Aedes aegypti 5575654 (Fumarylacetoacetase) [A0A1S4FUR9]

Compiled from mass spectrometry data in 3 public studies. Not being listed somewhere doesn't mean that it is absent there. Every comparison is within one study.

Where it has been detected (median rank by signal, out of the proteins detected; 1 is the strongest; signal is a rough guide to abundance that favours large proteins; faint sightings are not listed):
  Aag-2 cells; rank 240 of 1400 (1 study)
  Aag-2 cells (Aedes aegypti with Chikungunya virus); rank 300 of 1300 (1 study)
  embryo (Aedes aegypti with Wolbachia pipientis); rank 350 of 1000 (1 study)
  larva; rank 590 of 860 (1 study)

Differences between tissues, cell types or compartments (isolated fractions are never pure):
  early embryo vs testis — Aedes aegypti — 14-fold higher (n=3)